# At4g18030 Probable methyltransferase PMT14, Arabidopsis thaliana

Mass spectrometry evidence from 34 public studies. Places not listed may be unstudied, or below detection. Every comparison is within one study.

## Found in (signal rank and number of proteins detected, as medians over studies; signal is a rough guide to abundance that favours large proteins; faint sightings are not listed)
* leaf epidermis  #910 of 3700 (1 study)
* leaf epidermis (Arabidopsis thaliana with Fusarium graminearum)  #1100 of 3600 (1 study)
* rosette  #1700 of 4600 (2 studies, 1000 to 2400)
* leaf  #1400 of 3200 (4 studies, 1000 to 1900)
* root  #2100 of 6600 (5 studies, 1300 to 2700)
* cell suspension culture  #1900 of 4800 (1 study)
* cultured cells  #2000 of 5100 (2 studies, 1600 to 2500)
* seedling  #2100 of 4300 (11 studies, middle half 1400 to 2500)
* whole plant  #2200 of 4600 (5 studies, 1500 to 4000)
* shoot  #2200 of 4400 (5 studies, 1100 to 2500)
* seed  #5100 of 7800 (1 study)

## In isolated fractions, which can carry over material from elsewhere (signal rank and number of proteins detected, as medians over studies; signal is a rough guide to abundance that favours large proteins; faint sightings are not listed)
* root, plasma membrane  #160 of 4800 (1 study)
* chloroplasts  #290 of 3700 (1 study)

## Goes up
* seeds of Arabidopsis thaliana accession Col-0 | imbibed (48 h) vs freshly harvested seeds, polysomal fraction | 6.6-fold (n=3)
* 6-day-old Arabidopsis thaliana Col-0 seedlings | lincomycin vs untreated, in Col-0 | 1.8-fold (n=3)
* 6-day-old Arabidopsis thaliana gun1-102 mutant seedlings | lincomycin vs untreated, in gun1-102 mutant | 1.7-fold (n=3)
* shoots of 14-day-old Arabidopsis thaliana seedlings grown on MS Gelzan plates | proUBQ10::sfGFP-MfnG (OMY-producing) vs wild type | 2-fold (n=3)

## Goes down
* seeds of Arabidopsis thaliana accession Cvi-0 vs seeds of Arabidopsis thaliana accession Col-0 | Cvi-0 vs Col-0, imbibed seeds, monosomal fraction | 5.9-fold (n=3)
* seeds of Arabidopsis thaliana accession Cvi-0 vs seeds of Arabidopsis thaliana accession Col-0 | Cvi-0 vs Col-0, imbibed seeds, polysomal fraction | 10-fold (n=3)
* whole seedlings of Arabidopsis thaliana Col-0 grown 3 days in the dark | 24 h white light vs 0 h (etiolated) | 1.7-fold (n=3)
* whole seedlings of Arabidopsis thaliana Col-0 grown 3 days in the dark | 48 h white light vs 0 h (etiolated) | 2.2-fold (n=3)
* whole seedlings of Arabidopsis thaliana Col-0 grown 3 days in the dark | 96 h white light vs 0 h (etiolated) | 1.6-fold (n=3)
* Arabidopsis thaliana cell suspension cultures | light-grown vs dark-grown | 2.9-fold (n=4)
* Arabidopsis thaliana plants | carbon starvation vs control with carbon, in atg5 knockout | 6.4-fold (n=4)
* Arabidopsis thaliana plants | carbon starvation vs control with carbon, in atg7 knockout | 4.6-fold (n=4)
* Arabidopsis thaliana plants | nitrogen starvation vs control with nitrogen, in atg7 knockout | 2.2-fold (n=4)